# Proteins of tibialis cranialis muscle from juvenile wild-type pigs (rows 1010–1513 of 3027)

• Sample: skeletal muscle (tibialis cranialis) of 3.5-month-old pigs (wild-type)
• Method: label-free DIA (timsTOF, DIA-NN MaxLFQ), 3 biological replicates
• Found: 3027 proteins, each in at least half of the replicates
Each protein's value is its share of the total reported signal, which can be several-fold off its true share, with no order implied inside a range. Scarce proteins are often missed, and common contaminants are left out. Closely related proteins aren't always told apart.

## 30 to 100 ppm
• A0A075B7I6 – Ig-like domain-containing protein
• A0A286ZXI4 – Ig-like domain-containing protein
• A0A287AUR4 – Ig-like domain-containing protein
• A0A5G2RBF9 – glutathione transferase
• A0A8W4FHP1 – CD99 antigen
• A0A8W4FN63
• AARS1 – Alanine--tRNA ligase
• AARSD1 – Alanyl-tRNA editing protein Aarsd1
• ABCF1 – ATP-binding cassette sub-family F member 1
• ABHD14B – Putative protein-lysine deacylase ABHD14B
• ABLIM2 – Actin-binding LIM protein 2
• ABRAXAS2 – Abraxas 2, BRISC complex subunit
• ACLY – ATP-citrate synthase
• ACOT9 – Acyl-CoA thioesterase 9
• ACSS1 – Propionate--CoA ligase
• ACSS2 – Propionate--CoA ligase
• ACTR1A – Alpha-centractin
• ACTR2 – Actin-related protein 2
• ACTR3 – Actin related protein 3
• ACYP1 – Acylphosphatase-1
• ADHFE1 – Hydroxyacid-oxoacid transhydrogenase, mitochondrial
• ADI1 – Acireductone dioxygenase
• ADK – Adenosine kinase
• ADO – 2-aminoethanethiol dioxygenase
• ADPRS – ADP-ribosylhydrolase ARH3
• AFG3L2 – AFG3 like matrix AAA peptidase subunit 2
• AGT – Angiotensinogen
• AHCYL1 – Adenosylhomocysteinase like 1
• AHSA1 – Activator of 90 kDa heat shock protein ATPase homolog 1
• AIMP1 – Aminoacyl tRNA synthetase complex interacting multifunctional protein 1
• AKT1S1 – AKT1 substrate 1
• ALAD – Delta-aminolevulinic acid dehydratase
• ALDH1A3 – Aldehyde dehydrogenase 1A1
• ALDH3A2 – Aldehyde dehydrogenase family 3 member A2
• ALDH5A1 – Succinate-semialdehyde dehydrogenase, mitochondrial
• ALPK3 – Alpha-protein kinase 3
• AMBP – Protein AMBP
• ANP32A – Acidic leucine-rich nuclear phosphoprotein 32 family member
• ANP32B – Acidic leucine-rich nuclear phosphoprotein 32 family member
• AP1B1 – AP complex subunit beta
• APOC3 – Apolipoprotein C-III
• APOOL – MICOS complex subunit
• APOR – Apolipoprotein R
• APPL1 – DCC-interacting protein 13-alpha
• ARCN1 – Coatomer subunit delta
• ARF4 – ADP ribosylation factor 4
• ARIH1 – E3 ubiquitin-protein ligase ARIH1
• ARMCX3 – Armadillo repeat-containing X-linked protein 3
• ARMT1 – Sugar phosphate phosphatase
• ARPC2 – Arp2/3 complex 34 kDa subunit
• ARPP19 – cAMP-regulated phosphoprotein 19
• ATG4A – Cysteine protease
• ATOX1 – Copper transport protein ATOX1
• ATP4A – Potassium-transporting ATPase alpha chain 1
• ATP6V1A – V-type proton ATPase catalytic subunit A
• BAG2 – BAG family molecular chaperone regulator 2
• BAG6 – Large proline-rich protein BAG6
• BCAM – Basal cell adhesion molecule
• BCAP31 – B-cell receptor-associated protein
• BCKDHA – 2-oxoisovalerate dehydrogenase subunit alpha
• BCKDHB – 3-methyl-2-oxobutanoate dehydrogenase (2-methylpropanoyl-transferring)
• BCL2L13 – BCL2 like 13
• BLVRA – Biliverdin reductase A
• BZW1 – Basic leucine zipper and W2 domains 1
• C4A – Complement C4A (Rodgers blood group)
• C4orf54 – Chromosome 4 open reading frame 54
• C6H19orf12 – Chromosome 6 C19orf12 homolog
• C9 – Complement component C9
• CA2 – Carbonic anhydrase
• CAB39 – Calcium binding protein 39
• CACNA1S – Voltage-dependent L-type calcium channel subunit alpha
• CALD1 – Caldesmon 1
• CAND1 – Cullin associated and neddylation dissociated 1
• CANX – Calnexin
• CAP1 – Adenylyl cyclase-associated protein
• CAPN2 – Calpain-2 catalytic subunit
• CAPRIN1 – Cell cycle associated protein 1
• CAVIN2 – Caveolae associated protein 2
• CCDC115 – Vacuolar ATPase assembly protein VMA22
• CDC42 – Cell division control protein 42 homolog
• CDH13 – Cadherin-13
• CDV3 – CDV3 homolog
• CFD – Complement factor D
• CHMP3 – Charged multivesicular body protein 3
• CHORDC1 – Cysteine and histidine-rich domain-containing protein 1
• CKAP4 – Cytoskeleton associated protein 4
• CLIC4 – Chloride intracellular channel protein
• CLIP1 – CAP-Gly domain containing linker protein 1
• CLNS1A – Methylosome subunit pICln
• CLU – Clusterin
• COA3 – Cytochrome c oxidase assembly factor 3
• COL15A1 – Collagen type XV alpha 1 chain
• COL18A1 – Collagen alpha-1(XVIII) chain
• COL4A1 – Collagen type IV alpha 1 chain
• COL4A2 – Collagen type IV alpha 2 chain
• COMT – Catechol O-methyltransferase
• COPS5 – COP9 signalosome complex subunit 5
• COPS8 – COP9 signalosome subunit 8
• COQ5 – 2-methoxy-6-polyprenyl-1,4-benzoquinol methylase, mitochondrial
• COX19 – Cytochrome c oxidase assembly protein COX19
• CPNE3 – Copine-3
• CPOX – Oxygen-dependent coproporphyrinogen-III oxidase, mitochondrial
• CSDE1 – Cold shock domain-containing protein E1
• CTNNA1 – Catenin alpha-1
• CTSB – Cathepsin B
• CTTN – Src substrate cortactin
• CUL3 – Cullin-3
• CYB5A – Cytochrome b5
• CYRIB – CYFIP related Rac1 interactor B
• D2HGDH – D-2-hydroxyglutarate dehydrogenase, mitochondrial
• DBNL – Drebrin like
• DCXR – L-xylulose reductase
• DDX19A – RNA helicase
• DDX5 – Probable ATP-dependent RNA helicase DDX5
• DDX6 – RNA helicase
• DHRS4 – Dehydrogenase/reductase SDR family member 4
• DHRS7B – Dehydrogenase/reductase SDR family member 7B
• DHX9 – ATP-dependent RNA helicase A
• DIAPH1 – Protein diaphanous homolog 1
• DNAJA2 – DnaJ homolog subfamily A member 2
• DNAJA3 – DnaJ heat shock protein family (Hsp40) member A3
• DNAJC7 – DnaJ homolog subfamily C member 7
• DNM1L
• DNM2 – Dynamin-2
• DPP9 – dipeptidyl-peptidase IV
• DPYSL3 – Dihydropyrimidinase like 3
• DRG2 – Developmentally regulated GTP binding protein 2
• DSTN – Destrin
• DTNA – Dystrobrevin
• DUSP13B – Dual specificity protein phosphatase 13B
• DYNC1H1 – Cytoplasmic dynein 1 heavy chain 1
• DYNLL2 – Dynein light chain
• ECHDC1 – Ethylmalonyl-CoA decarboxylase
• EDF1 – Endothelial differentiation-related factor 1
• EIF2A – Eukaryotic translation initiation factor 2A
• EIF2S2 – Eukaryotic translation initiation factor 2 subunit 2
• EIF2S3 – Eukaryotic translation initiation factor 2 subunit 3
• EIF3B – Eukaryotic translation initiation factor 3 subunit B
• EIF3C – Eukaryotic translation initiation factor 3 subunit C
• EIF3E – Eukaryotic translation initiation factor 3 subunit E
• EIF3G – Eukaryotic translation initiation factor 3 subunit G
• EIF3H – Eukaryotic translation initiation factor 3 subunit H
• EIF3I – Eukaryotic translation initiation factor 3 subunit I
• EIF3K – Eukaryotic translation initiation factor 3 subunit K
• EIF4A3 – Eukaryotic initiation factor 4A-III
• EIF4G2 – Eukaryotic translation initiation factor 4 gamma 2
• EIF4G3 – Eukaryotic translation initiation factor 4 gamma 3
• EIF5 – Eukaryotic translation initiation factor 5
• ELAVL1 – ELAV-like protein
• ENDOG – Endonuclease
• ENSA – Alpha-endosulfine
• EPHX1 – Epoxide hydrolase 1
• EPRS1 – Bifunctional glutamate/proline--tRNA ligase
• ERLIN2 – Erlin
• ERP44 – Endoplasmic reticulum resident protein 44
• ETF1 – Eukaryotic peptide chain release factor subunit 1
• FAH – Fumarylacetoacetase
• FAM162A – Protein FAM162A
• FAM98A – Family with sequence similarity 98 member A
• FDPS
• FECH – Ferrochelatase
• FERMT2 – FERM domain containing kindlin 2
• FETUB – Fetuin B
• FIS1 – Mitochondrial fission 1 protein
• FITM1 – Fat storage-inducing transmembrane protein 1
• FKBP4 – peptidylprolyl isomerase
• FLOT2 – Flotillin
• FSD2 – Fibronectin type III and SPRY domain-containing protein 2
• FUCA1 – Alpha-L-fucosidase
• FUS – FUS RNA binding protein
• G3BP2 – Ras GTPase-activating protein-binding protein 2
• GALK1 – Galactokinase
• GALM – Galactose mutarotase
• GANAB – Neutral alpha-glucosidase AB
• GARS1 – Glycine--tRNA ligase
• GBP1 – Guanylate binding protein 1, interferon-inducible
• GCDH – Glutaryl-CoA dehydrogenase, mitochondrial
• GCLM – Glutamate--cysteine ligase regulatory subunit
• GCN1 – Stalled ribosome sensor GCN1
• GLUD1 – Glutamate dehydrogenase 1, mitochondrial
• GLUL – Glutamine synthetase
• GMPPB – Mannose-1-phosphate guanylyltransferase catalytic subunit beta
• GNAI2 – Guanine nucleotide-binding protein G(i) subunit alpha-2
• GNB2 – G protein subunit beta 2
• GNPDA1 – Glucosamine-6-phosphate isomerase
• GPC1 – Glypican-1
• GPS1 – COP9 signalosome complex subunit 1
• GRB2 – Growth factor receptor-bound protein 2
• GSR – Glutathione reductase
• GSTK1 – Glutathione S-transferase kappa
• GSTZ1 – Maleylacetoacetate isomerase
• H1-3 – Histone H2B
• HARS1 – Histidine--tRNA ligase, cytoplasmic
• HBS1L – HBS1 like translational GTPase
• HDGF – Heparin binding growth factor
• HDHD5 – Haloacid dehalogenase-like hydrolase domain-containing 5
• HEBP1 – Heme-binding protein 1
• HHATL – Hedgehog acyltransferase like
• HIBCH – 3-hydroxyisobutyryl-CoA hydrolase
• HNRNPAB – Heterogeneous nuclear ribonucleoprotein A/B
• HNRNPF – Heterogeneous nuclear ribonucleoprotein F
• HNRNPH3 – Heteroous nuclear ribonucleoprotein H3
• HNRNPL – Heteroous nuclear ribonucleoprotein L
• HNRNPR – Heteroous nuclear ribonucleoprotein R
• HOMER1 – Homer protein homolog 1
• HOMER3 – Homer protein homolog 3
• HP – Haptoglobin
• HPRT1 – Hypoxanthine-guanine phosphoribosyltransferase
• HSD17B8 – (3R)-3-hydroxyacyl-CoA dehydrogenase
• HSPBP1 – Hsp70-binding protein 1
• HYOU1 – Hypoxia up-regulated protein 1
• IARS2 – Isoleucine--tRNA ligase, mitochondrial
• IDE – Insulin-degrading enzyme
• IGBP1 – Immunoglobulin binding protein 1
• ILF3 – Interleukin enhancer binding factor 3
• ILK – Scaffold protein ILK
• IMPA2 – Inositol-1-monophosphatase
• IMPDH2 – Inosine-5'-monophosphate dehydrogenase
• IPO7 – Importin 7
• IPO9 – Importin 9
• IQGAP1 – Ras GTPase-activating-like protein IQGAP1
• ISOC2 – Isochorismatase domain containing 2
• ITGA7 – Integrin subunit alpha 7
• ITIH1 – Inter-alpha-trypsin inhibitor heavy chain H1
• ITIH2 – Inter-alpha-trypsin inhibitor heavy chain H2
• ITIH4 – Inter-alpha-trypsin inhibitor heavy chain 4
• JPT2 – Jupiter microtubule associated homolog 2
• KBTBD12 – Kelch repeat and BTB domain containing 12
• KIF1B – Kinesin family member 1B
• KIF5B – Kinesin-like protein
• KPNA1
• KPNA3 – Importin subunit alpha
• KYAT1 – Kynurenine--oxoglutarate transaminase 1
• LAMA2 – Laminin subunit alpha-2
• LAMA5 – Laminin subunit alpha-5
• LCP1 – Lymphocyte cytosolic protein 1
• LGALSL – Galectin like
• LMAN2 – Lectin, mannose binding 2
• LMNB1 – Lamin-B1
• LMNB2 – Lamin-B2
• LNPK – Endoplasmic reticulum junction formation protein lunapark
• LOC100157017 – Glyoxylate reductase/hydroxypyruvate reductase
• LOC100513601 – Ig-like domain-containing protein
• LOC100519675 – Large ribosomal subunit protein eL33
• LOC100622780 – Thymopoietin
• LOC100624590 – RNA helicase
• LOC100626015 – Uncharacterized protein
• LOC100738684 – Malignant T-cell-amplified sequence
• LOC110256000 – Amine oxidase
• LRPAP1 – Alpha-2-macroglobulin receptor-associated protein
• LRRC39 – Leucine-rich repeat-containing protein 39
• LRRFIP1 – LRR binding FLII interacting protein 1
• LSM2 – U6 snRNA-associated Sm-like protein LSm2
• LSM3 – U6 snRNA-associated Sm-like protein LSm3
• LXN – Latexin
• MACROH2A1 – MacroH2A.1 histone
• MAGT1 – Dolichyl-diphosphooligosaccharide--protein glycosyltransferase subunit MAGT1
• MAP2K3 – mitogen-activated protein kinase kinase
• MAP3K7CL – MAP3K7 C-terminal like
• MAPK12 – Mitogen-activated protein kinase
• MAPK14 – Mitogen-activated protein kinase 14
• MAPK3 – Mitogen-activated protein kinase
• MAPRE1 – Microtubule-associated protein RP/EB family member 1
• MCCC2 – methylcrotonoyl-CoA carboxylase
• MCU – Calcium uniporter protein
• MDP1 – Magnesium-dependent phosphatase 1
• MEMO1 – Protein MEMO1
• METAP1 – Methionine aminopeptidase
• MFAP5 – Microfibril associated protein 5
• MIX23 – Protein MIX23
• MLF1
• MOB1A
• MPP1 – 55 kDa erythrocyte membrane protein
• MPZ – Myelin protein P0
• MRPL12 – Large ribosomal subunit protein bL12m
• MRPL39 – Large ribosomal subunit protein mL39
• MRPS30 – 39S ribosomal protein S30, mitochondrial
• MT-ND2 – NADH-ubiquinone oxidoreductase chain 2
• MTAP – S-methyl-5'-thioadenosine phosphorylase
• MTARC2 – Mitochondrial amidoxime reducing component 2
• MVP – Major vault protein
• MYH11 – Myosin-11
• MYH14 – Myosin heavy chain 14
• MYL12A – Myosin light chain 12A
• MYO18A – Unconventional myosin-XVIIIa
• NAPA – NSF attachment protein alpha
• NAPG – Gamma-soluble NSF attachment protein
• NARS1 – Asparagine--tRNA ligase, cytoplasmic
• NCL – Nucleolin
• NDUFB1 – NADH dehydrogenase [ubiquinone] 1 beta subcomplex subunit 1
• NDUFB6 – NADH dehydrogenase [ubiquinone] 1 beta subcomplex subunit 6
• NEK7 – NEK6-subfamily protein kinase
• NFU1 – NFU1 iron-sulfur cluster scaffold homolog, mitochondrial
• NMT1 – Glycylpeptide N-tetradecanoyltransferase
• NONO – Non-POU domain-containing octamer-binding protein
• NPLOC4 – Nuclear protein localization protein 4 homolog
• NPM1 – Nucleophosmin
• NT5C1A – 5'-nucleotidase, cytosolic IA
• NT5C2 – Cytosolic purine 5'-nucleotidase
• NT5C3A – 5'-nucleotidase
• NT5DC1 – 5'-nucleotidase domain-containing protein 1
• NUFIP2 – Nuclear FMR1 interacting protein 2
• NXN – Nucleoredoxin
• OAT – Ornithine aminotransferase, mitochondrial
• ODR4 – Protein odr-4 homolog
• OPA1 – Dynamin-like GTPase OPA1, mitochondrial
• OPLAH – 5-oxoprolinase, ATP-hydrolysing
• OTUB1 – Ubiquitin thioesterase
• OXSM – beta-ketoacyl-[acyl-carrier-protein] synthase I
• PAFAH1B1 – Platelet-activating factor acetylhydrolase IB subunit alpha
• PAIP1 – Polyadenylate-binding protein-interacting protein 1
• PAK2 – non-specific serine/threonine protein kinase
• PALS2 – MAGUK p55 subfamily member 6 isoform X1
• PBXIP1 – PBX homeobox interacting protein 1
• PCCB – Propionyl-CoA carboxylase beta chain, mitochondrial
• PCNP – PEST proteolytic signal-containing nuclear protein
• PCOLCE – Procollagen C-endopeptidase enhancer
• PDAP1 – PDGFA associated protein 1
• PDCL3 – Phosducin-like protein 3
• PEBP4 – Phosphatidylethanolamine binding protein 4
• PELO – Protein pelota homolog
• PEPD – Xaa-Pro dipeptidase
• PFDN6 – Prefoldin subunit 6
• PGD – 6-phosphogluconate dehydrogenase, decarboxylating
• PGLS – 6-phosphogluconolactonase
• PGM2L1 – Phosphoglucomutase 2 like 1
• PGM3 – Phosphoacetylglucosamine mutase
• PGRMC2 – Membrane-associated progesterone receptor component 1
• PI16 – Peptidase inhibitor 16
• PKIA – cAMP-dependent protein kinase inhibitor alpha
• PLAA – Phospholipase A-2-activating protein
• PLCD4 – Phospholipase C delta 4
• PLGRKT – Plasminogen receptor with a C-terminal lysine
• PLPP7 – Inactive phospholipid phosphatase 7
• PMM2 – Phosphomannomutase
• PODN – Podocan
• POLR1C – DNA-directed RNA polymerases I and III subunit RPAC1
• PPA2 – inorganic diphosphatase
• PPID – Peptidyl-prolyl cis-trans isomerase D
• PPM1A – Protein phosphatase 1A
• PPM1B – Protein phosphatase 1B
• PPME1 – Protein phosphatase methylesterase 1
• PPP1CC – Serine/threonine-protein phosphatase
• PPP1R3A – Protein phosphatase 1 regulatory subunit 3A
• PPP2R5A – Serine/threonine-protein phosphatase 2A 56 kDa regulatory subunit
• PPP3CC – Serine/threonine-protein phosphatase
• PRDX5 – Peroxiredoxin-5
• PRKCSH – Glucosidase 2 subunit beta
• PRMT1 – type I protein arginine methyltransferase
• PRMT5 – Protein arginine N-methyltransferase 5
• PROB1 – Proline-rich basic protein 1
• PRPF8 – Pre-mRNA-processing-splicing factor 8
• PRPS1 – Ribose-phosphate pyrophosphokinase 1
• PRXL2B – Prostamide/prostaglandin F synthase
• PSMB2 – Proteasome subunit beta
• PSMC1 – 26S proteasome regulatory subunit 4
• PSMC4 – 26S proteasome regulatory subunit 6B
• PSMC5 – 26S proteasome regulatory subunit 8
• PSMD12 – 26S proteasome non-ATPase regulatory subunit 12
• PSMD2 – 26S proteasome non-ATPase regulatory subunit 2
• PSMD6 – 26S proteasome non-ATPase regulatory subunit 6
• PSMD8 – 26S proteasome non-ATPase regulatory subunit 8
• PTGES2 – Prostaglandin E synthase 2
• PTGR2 – Prostaglandin reductase 2
• PTGR3 – 15-oxoprostaglandin 13-reductase
• PTMS – Parathymosin
• PUDP – Pseudouridine-5'-phosphatase
• PURA – Purine rich element binding protein A
• PURB – Purine rich element binding protein B
• PYGL – Alpha-1,4 glucan phosphorylase
• PZP – Pregnancy zone protein
• QARS1 – Glutamine--tRNA ligase
• RAB10 – small monomeric GTPase
• RAB18 – Ras-related protein Rab-18
• RAB1A – Ras-related protein Rab-1A
• RAB2A – RAB2A, member RAS onco family
• RAB5B – RAB5B, member RAS onco family
• RAB5C – small monomeric GTPase
• RAB7A – Ras-related protein Rab-7a
• RAC1 – small monomeric GTPase
• RANBP1 – Ran-specific GTPase-activating protein
• RANBP2 – E3 SUMO-protein ligase RanBP2
• RAP1A – small monomeric GTPase
• RBBP4 – Histone-binding protein RBBP4
• RCN2 – Reticulocalbin-2
• RCN3
• REEP5 – Receptor expression-enhancing protein
• RGN – Regucalcin
• RMDN1 – Regulator of microtubule dynamics protein 1
• RNF123 – E3 ubiquitin-protein ligase RNF123
• ROCK2 – Rho-associated protein kinase 2
• RPL10A – Ribosomal protein
• RPL13A – Large ribosomal subunit protein uL13
• RPL17 – Large ribosomal subunit protein uL22
• RPL18A – Large ribosomal subunit protein eL20
• RPL21 – Large ribosomal subunit protein eL21
• RPL24 – Large ribosomal subunit protein eL24
• RPL28 – Large ribosomal subunit protein eL28
• RPL3 – Large ribosomal subunit protein uL3
• RPL36A – Large ribosomal subunit protein eL42
• RPL9 – Large ribosomal subunit protein uL6
• RPN1 – Dolichyl-diphosphooligosaccharide--protein glycosyltransferase subunit 1
• RPN2 – Dolichyl-diphosphooligosaccharide--protein glycosyltransferase subunit 2
• RPS11 – Small ribosomal subunit protein uS17
• RPS13 – Small ribosomal subunit protein uS15
• RPS17 – Small ribosomal subunit protein eS17
• RPS5 – Small ribosomal subunit protein uS7
• RPS6KA3 – Ribosomal protein S6 kinase
• RPS7 – 40S ribosomal protein S7
• RRAGA – Ras-related GTP-binding protein
• RTRAF – RNA transcription, translation and transport factor protein
• RUVBL1 – RuvB-like helicase
• SAFB – Scaffold attachment factor B
• SAR1A – Small COPII coat GTPase SAR1A
• SARS1 – Serine--tRNA ligase, cytoplasmic
• SCAMP3 – Secretory carrier-associated membrane protein
• SDCBP – Syndecan binding protein
• SEC13 – Protein SEC13 homolog
• SEC23A – Protein transport protein SEC23
• SEPHS1 – Selenide, water dikinase 1
• SEPTIN2 – Septin-2
• SERHL2 – Serine hydrolase like 2
• SERPINA3-2 – Alpha-1-antichymotrypsin 2
• SERPINB1 – Leukocyte elastase inhibitor
• SERPINB6 – Serpin B6
• SERPINF1 – Serpin family F member 1
• SERPINF2 – Serpin family F member 2
• SET – SET nuclear proto-onco
• SFPQ – Splicing factor proline and glutamine rich
• SGCA – Sarcoglycan alpha
• SGCG – Gamma-sarcoglycan
• SGTA – Small glutamine-rich tetratricopeptide repeat-containing protein alpha
• SH3BGRL3 – SH3 domain-binding glutamic acid-rich-like protein
• SH3GLB1 – Endophilin-B1
• SKIC8 – Superkiller complex protein 8
• SKP1 – S-phase kinase-associated protein 1
• SLC37A4 – Solute carrier family 37 member 4
• SLIRP – SRA stem-loop-interacting RNA-binding protein, mitochondrial
• SMIM20 – Small integral membrane protein 20
• SMTN – Smoothelin
• SNRNP70 – U1 small nuclear ribonucleoprotein 70 kDa
• SNX12 – Sorting nexin 12
• SNX2 – Sorting nexin-2
• SNX3 – Sorting nexin-3
• SOD3 – Superoxide dismutase [Cu-Zn]
• SORD – Sorbitol dehydrogenase
• SPAG9 – C-Jun-amino-terminal kinase-interacting protein 4
• SRSF3 – Serine/arginine-rich splicing factor 3
• SRSF5 – Serine/arginine-rich splicing factor 5
• SRSF7 – Serine/arginine-rich splicing factor 7
• STAT5B – Signal transducer and activator of transcription
• STIM1 – Stromal interaction molecule 1
• STRN3 – Striatin-3
• STUB1 – E3 ubiquitin-protein ligase CHIP
• SUGT1 – Protein SGT1 homolog
• SULT1A3 – Sulfotransferase
• SUN2 – Sad1 and UNC84 domain containing 2
• SURF4 – Surfeit locus protein 4
• SYNC – Syncoilin isoform 1
• SYPL1 – Synaptophysin like 1
• TALDO1 – Transaldolase
• TARS1 – threonine--tRNA ligase
• TATDN1 – Deoxyribonuclease TATDN1
• TBCA – Tubulin-specific chaperone A
• TECR – Very-long-chain enoyl-CoA reductase
• TERB1
• TFG – Trafficking from ER to golgi regulator
• TFRC – Transferrin receptor protein 1
• TGFBI – Transforming growth factor-beta-induced protein ig-h3
• TIMM8B – Mitochondrial import inner membrane translocase subunit
• TIMM9 – Mitochondrial import inner membrane translocase subunit
• TMED10 – Transmembrane emp24 domain-containing protein 10
• TMED5 – Transmembrane p24 trafficking protein 5
• TMEM263 – Transmembrane protein 263
• TMEM38A – Trimeric intracellular cation channel type A
• TMT1A – Thiol methyltransferase 1A
• TOM1L2 – TOM1-like protein 2 isoform 3
• TPD52L2 – TPD52 like 2
• TPK1 – Thiamine pyrophosphokinase
• TRIM54 – Tripartite motif-containing protein 54
• TSFM – Elongation factor Ts, mitochondrial
• TSN – Translin
• TTLL3 – Actin-related protein 2/3 complex subunit 4
• TWF2 – Twinfilin actin binding protein 2
• TXNDC5 – Thioredoxin domain-containing protein 5
• TXNL4A – Thioredoxin-like protein
• UBAC1 – UBA domain containing 1
• UBAP2L – Ubiquitin associated protein 2 like
• UBE2V2 – Ubiquitin conjugating enzyme E2 V2
• UBE3A – Ubiquitin-protein ligase E3A
• UBQLN1 – Ubiquilin 1
• UBXN1 – UBX domain protein 1
• UCHL1 – Ubiquitin carboxyl-terminal hydrolase isozyme L1
• USP15 – Ubiquitin carboxyl-terminal hydrolase
• USP47 – Ubiquitin carboxyl-terminal hydrolase 47
• VARS1 – Valine--tRNA ligase
• VPS25 – Vacuolar protein-sorting-associated protein 25
• VPS35 – Vacuolar protein sorting-associated protein 35
• VWA8 – von Willebrand factor A domain-containing protein 8
• WBP2 – WW domain binding protein 2
• WDR44 – WD repeat-containing protein 44
• XIRP2 – Xin actin binding repeat containing 2
• XPO7 – Exportin 7
• YARS1 – Tyrosine--tRNA ligase